# Os02g0564400 – Os02g0564400 protein, Oryza sativa [A0A0N7KFI2]

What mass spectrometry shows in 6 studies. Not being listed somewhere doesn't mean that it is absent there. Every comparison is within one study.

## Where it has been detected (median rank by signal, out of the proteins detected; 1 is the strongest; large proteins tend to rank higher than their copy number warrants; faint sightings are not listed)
leaf  #2700 of 7700 (4 studies, 1700 to 5200)
seedling  #2000 of 4200 (1 study)
shoot (Oryza sativa with Rhizoctonia solani)  #2900 of 4300 (1 study)
shoot  #2900 of 4300 (1 study)